## I79_015378 – Poly(U)-binding-splicing factor PUF60, Cricetulus griseus [G3HWJ5]

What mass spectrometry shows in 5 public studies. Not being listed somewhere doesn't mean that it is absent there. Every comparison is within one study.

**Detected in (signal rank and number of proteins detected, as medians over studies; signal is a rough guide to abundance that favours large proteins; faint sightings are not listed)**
CHO-K1GS cells; no. 670 of 4700 (1 study)
CHO-K1 cells; no. 1000 of 4400 (3 studies, 950 to 1100)
CHO cells; no. 740 of 1100 (1 study)

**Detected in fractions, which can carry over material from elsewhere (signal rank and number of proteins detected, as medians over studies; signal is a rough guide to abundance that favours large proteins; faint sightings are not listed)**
CHO cells, subcellular fractions pooled; no. 1200 of 4600 (1 study)